# Laminin subunit alpha 4 (LAMA4), Bos taurus [A0A3Q1LGL7]

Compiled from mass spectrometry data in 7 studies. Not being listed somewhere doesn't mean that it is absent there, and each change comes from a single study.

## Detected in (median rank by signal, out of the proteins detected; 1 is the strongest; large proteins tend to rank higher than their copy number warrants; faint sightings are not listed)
anterior pituitary	#470 of 3800 (1 study)
corpus luteum	#950 of 1700 (1 study)
arcuate nucleus	#1700 of 4300 (1 study)
rumen epithelium	#1700 of 3000 (1 study)
submandibular gland	#2000 of 3100 (1 study)

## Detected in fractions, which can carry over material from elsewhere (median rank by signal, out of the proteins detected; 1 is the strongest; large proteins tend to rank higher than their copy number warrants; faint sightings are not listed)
oviduct, decellularized extracellular matrix	#160 of 2500 (1 study)
ovarian medulla, decellularized extracellular matrix	#150 of 2200 (1 study)
endometrium, decellularized extracellular matrix	#220 of 1900 (1 study)
ovarian cortex, decellularized extracellular matrix	#300 of 1900 (1 study)

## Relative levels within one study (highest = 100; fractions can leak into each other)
oviduct decellularized extracellular matrix 100, ovarian medulla decellularized extracellular matrix 84, endometrium decellularized extracellular matrix 49, ovarian cortex decellularized extracellular matrix 39

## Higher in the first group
corpus luteum of German Fleckvieh dairy cows; estrous cycle day >18 vs day 13-17 (regression): 3.8× (n=8)

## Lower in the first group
culture medium of knee articular cartilage explants from 1-2-week-old calves; TNFα/IL-6/sIL-6R cytokines vs untreated: 2.2× (n=3)
culture medium of knee articular cartilage explants from 1-2-week-old calves; injury plus cytokines vs untreated: 1.6× (n=3)
culture medium of knee articular cartilage explants from 1-2-week-old calves; dexamethasone vs untreated: 2.7× (n=3)
culture medium of knee articular cartilage explants from 1-2-week-old calves; dexamethasone vs none, both after mechanical injury: 2.7× (n=3)

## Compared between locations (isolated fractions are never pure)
Bos taurus decellularized extracellular matrix; endometrium vs oviduct: 2× lower (n=10)
Bos taurus decellularized extracellular matrix; ovarian cortex vs ovarian medulla: 2× lower (n=10)